# chmp1a Charged multivesicular body protein 1a in Danio rerio

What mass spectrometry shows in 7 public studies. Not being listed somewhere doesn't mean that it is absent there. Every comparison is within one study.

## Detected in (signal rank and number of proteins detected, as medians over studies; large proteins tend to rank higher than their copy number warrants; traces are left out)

liver [rank 2900 of 5200 (1 study)]
sperm [rank 2900 of 4700 (1 study)]
PAC2 cells [rank 3400 of 6400 (1 study)]
larva [rank 3600 of 6000 (1 study)]
atrium [rank 3500 of 5300 (1 study)]
ventricle [rank 3500 of 5000 (1 study)]
embryo [rank 4500 of 7700 (1 study)]
larval trunk [rank 4000 of 5700 (1 study)]